## Mesocricetus auratus Atg3 – Ubiquitin-like-conjugating enzyme ATG3 [A0A1U7QIR7]

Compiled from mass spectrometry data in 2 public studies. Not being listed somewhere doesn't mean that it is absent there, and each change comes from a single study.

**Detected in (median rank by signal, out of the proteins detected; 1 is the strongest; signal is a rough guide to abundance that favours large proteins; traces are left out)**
BHK-21 cells — no. 1200 of 7000 (1 study)
inferior colliculus — no. 1400 of 5000 (1 study)

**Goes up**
4 °C cold exposure vs 37 °C — hamster BHK-21 fibroblast cells — 1.6× (n=4)